# ERCC3, General transcription and DNA repair factor IIH helicase/translocase subunit XPB in Gallus gallus

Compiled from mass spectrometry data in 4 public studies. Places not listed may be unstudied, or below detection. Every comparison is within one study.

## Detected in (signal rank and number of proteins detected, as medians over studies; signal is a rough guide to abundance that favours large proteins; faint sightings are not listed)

  bursa of Fabricius (Gallus gallus with Reticuloendotheliosis virus); #3000 of 5600 (1 study)
  midbrain; #3400 of 5800 (1 study)
  DT40 cells; #3500 of 6100 (1 study)
  chondrogenic micromass culture; #4100 of 5900 (1 study)